# Bos taurus CAPN2 Calpain-2 catalytic subunit

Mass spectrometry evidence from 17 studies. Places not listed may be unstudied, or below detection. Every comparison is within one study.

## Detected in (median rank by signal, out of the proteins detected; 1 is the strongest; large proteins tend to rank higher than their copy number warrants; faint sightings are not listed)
submandibular gland [rank 120 of 3100 (1 study)]
granulosa cells [rank 200 of 4100 (1 study)]
endometrial epithelial cells [rank 250 of 1700 (1 study)]
rumen epithelium [rank 370 of 3000 (1 study)]
corpus luteum [rank 320 of 1700 (1 study)]
myoblasts [rank 560 of 4800 (1 study)]
arcuate nucleus [rank 530 of 4300 (1 study)]
MDBK cells (Bos taurus with Caprine alphaherpesvirus 1) [rank 490 of 3100 (1 study)]
MDBK cells [rank 500 of 3100 (1 study)]
peripheral blood lymphocytes [rank 400 of 1900 (1 study)]
kidney [rank 820 of 5200 (1 study)]
soft palate epithelial cells (Bos taurus with Foot-and-mouth disease virus) [rank 580 of 2400 (1 study)]
testis [rank 790 of 4400 (1 study)]
cumulus cells [rank 570 of 2100 (1 study)]
anterior pituitary [rank 1200 of 3800 (1 study)]
blastocyst [rank 930 of 2300 (1 study)]

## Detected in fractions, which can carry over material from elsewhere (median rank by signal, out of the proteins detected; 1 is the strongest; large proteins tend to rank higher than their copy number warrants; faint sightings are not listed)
ovarian medulla, decellularized extracellular matrix [rank 370 of 2200 (1 study)]

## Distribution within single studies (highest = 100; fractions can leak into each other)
ovarian medulla decellularized extracellular matrix 100, ovarian cortex decellularized extracellular matrix 56, endometrium decellularized extracellular matrix 50, oviduct decellularized extracellular matrix 35

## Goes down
heat inactivation after EV depletion vs heat inactivation before EV depletion — small extracellular vesicles isolated by ultracentrifugation from foetal bovine serum — 1.9x (n=3)

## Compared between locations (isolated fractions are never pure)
ovarian cortex vs ovarian medulla — Bos taurus decellularized extracellular matrix — 1.7x lower (n=10)